Title: PLOD2 Procollagen-lysine,2-oxoglutarate 5-dioxygenase 2, Chlorocebus sabaeus

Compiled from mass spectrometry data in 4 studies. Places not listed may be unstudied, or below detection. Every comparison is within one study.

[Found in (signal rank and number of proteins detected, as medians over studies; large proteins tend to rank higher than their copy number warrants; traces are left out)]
- COS-7 cells; #2000 of 7900 (1 study)
- Vero E6 cells (Chlorocebus sabaeus with Severe acute respiratory syndrome coronavirus 2); #1500 of 4300 (3 studies, 950 to 3100)
- Vero E6 cells; #2500 of 5100 (2 studies, 1800 to 3200)